== ABCF2, ATP binding cassette subfamily F member 2, Gallus gallus ==

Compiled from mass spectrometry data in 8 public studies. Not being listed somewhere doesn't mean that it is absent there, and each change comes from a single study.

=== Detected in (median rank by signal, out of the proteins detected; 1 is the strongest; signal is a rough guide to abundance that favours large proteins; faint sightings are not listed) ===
• DT40 cells | no. 230 of 5100 (2 studies, 200 to 270)
• midbrain | no. 860 of 5800 (1 study)
• breast muscle | no. 420 of 1300 (1 study)
• bursa of Fabricius (Gallus gallus with Reticuloendotheliosis virus) | no. 940 of 5600 (1 study)
• chondrogenic micromass culture | no. 1100 of 5900 (1 study)
• brain | no. 2500 of 6300 (1 study)
• liver | no. 2700 of 5300 (1 study)

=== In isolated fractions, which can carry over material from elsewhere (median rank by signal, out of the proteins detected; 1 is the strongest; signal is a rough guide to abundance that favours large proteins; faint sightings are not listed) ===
• DT40 cells, chromatin | no. 590 of 4200 (1 study)

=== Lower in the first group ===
• chondrogenic micromass cultures from chicken embryonic limb bud chondroprogenitor cells | day 15 vs day 1 of chondrogenic culture | 1.6-fold (n=3)